## HNRNPUL1 Heterogeneous nuclear ribonucleoprotein U like 1, Gallus gallus

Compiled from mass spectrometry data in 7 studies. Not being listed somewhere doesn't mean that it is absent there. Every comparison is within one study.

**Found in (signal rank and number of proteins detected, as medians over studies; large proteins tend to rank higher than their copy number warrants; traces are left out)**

* bursa of Fabricius (Gallus gallus with Reticuloendotheliosis virus)	no. 800 of 5600 (1 study)
* chondrogenic micromass culture	no. 1600 of 5900 (1 study)
* brain	no. 2200 of 6300 (1 study)
* midbrain	no. 2200 of 5800 (1 study)
* DT40 cells	no. 2200 of 4100 (1 study)
* liver	no. 2800 of 5300 (1 study)

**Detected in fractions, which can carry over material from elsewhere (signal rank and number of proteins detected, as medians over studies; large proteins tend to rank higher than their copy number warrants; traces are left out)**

* DT40 cells, chromatin	no. 1000 of 5700 (1 study)

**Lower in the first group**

* day 15 vs day 1 of chondrogenic culture, in chondrogenic micromass cultures from chicken embryonic limb bud chondroprogenitor cells: 1.8× (n=3)

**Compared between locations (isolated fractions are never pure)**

* migrasomes (collagen) vs cell body, in Gallus gallus embryo cells: 2× lower (n=3)
* migrasomes (trypsin) vs cell body, in Gallus gallus embryo cells: 2× lower (n=2)